# SH3GL2, SH3 domain containing GRB2 like 2, endophilin A1, Equus caballus

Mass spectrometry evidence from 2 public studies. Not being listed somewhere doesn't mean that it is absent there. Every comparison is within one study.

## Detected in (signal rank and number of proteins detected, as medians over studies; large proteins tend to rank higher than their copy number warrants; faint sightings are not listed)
- superficial digital flexor tendon | no. 1200 of 4600 (1 study)
- deep digital flexor tendon | no. 1600 of 3900 (1 study)
- common digital extensor tendon | no. 2000 of 3800 (1 study)
- articular cartilage | no. 1900 of 3000 (1 study)

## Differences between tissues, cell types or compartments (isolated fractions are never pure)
- Equus caballus; superficial digital flexor tendon vs common digital extensor tendon: 2.1x higher (n=19)